## Lung metabolites in male C57BL/6 mice 7 days after bilateral renal ischemia versus sham surgery

Adult male mice underwent 22 minutes of bilateral renal pedicle clamping to cause ischemic acute kidney injury, or a sham laparotomy without clamping. Lungs were collected one week later, snap frozen without perfusion, and profiled by LC-MS. This later time point shows which lung metabolic changes remain during recovery from kidney injury.

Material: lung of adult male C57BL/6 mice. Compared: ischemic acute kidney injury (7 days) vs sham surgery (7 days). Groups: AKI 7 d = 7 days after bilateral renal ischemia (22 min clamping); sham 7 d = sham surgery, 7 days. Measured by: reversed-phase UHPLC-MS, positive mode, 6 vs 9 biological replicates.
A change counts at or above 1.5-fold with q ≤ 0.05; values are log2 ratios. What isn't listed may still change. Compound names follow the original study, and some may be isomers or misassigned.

Of 79 compounds tested, 7 were higher and 1 lower in “AKI 7 d” than in “sham 7 d”.

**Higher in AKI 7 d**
- N-Amidinoaspartic acid  +2.1
- 4-Aminobenzoic acid  +1.6
- N6-Methyllysine  +1.0
- Homocarnosine  +0.9
- Creatinine  +0.9
- Phosphocreatine  +0.7
- 5,6-Dihydrothymine  +0.7

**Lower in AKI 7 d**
- Hypotaurine  -0.8

Creatinine and N-amidinoaspartic acid (guanidinosuccinate), both cleared by healthy kidneys, remain raised a week after injury, which may reflect incomplete recovery of kidney function. Lungs were not perfused, so circulating solutes in retained blood contribute to these values. Hypotaurine is again lower in injured mice.